Small ribosomal subunit protein uS17 (TGGT1_226970), Toxoplasma gondii

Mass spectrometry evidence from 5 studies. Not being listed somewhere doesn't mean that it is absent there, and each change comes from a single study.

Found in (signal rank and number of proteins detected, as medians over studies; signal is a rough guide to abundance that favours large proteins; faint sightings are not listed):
- tachyzoites: no. 160 of 4400 (3 studies, 130 to 510)
- cultured cells: no. 200 of 2600 (1 study)

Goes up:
- cultured human cells; Toxoplasma gondii infection vs uninfected: quantified only in infected (n=6)
- mitochondria enriched from cultured human cells; Toxoplasma gondii infection vs uninfected: quantified only in infected (n=3)